LYNX1 Ly-6/neurotoxin-like protein 1, Bos taurus [Q1RMQ4]

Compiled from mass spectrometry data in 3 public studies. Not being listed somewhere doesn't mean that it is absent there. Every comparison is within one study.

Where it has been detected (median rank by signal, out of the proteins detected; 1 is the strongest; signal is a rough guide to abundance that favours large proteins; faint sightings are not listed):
  cerebral cortex; rank 840 of 1200 (1 study)

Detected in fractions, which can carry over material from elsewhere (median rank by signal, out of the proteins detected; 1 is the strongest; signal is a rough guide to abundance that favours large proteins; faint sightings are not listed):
  rod outer segments, membranes; rank 680 of 2900 (1 study)
  heart, mitochondria; rank 780 of 3500 (1 study)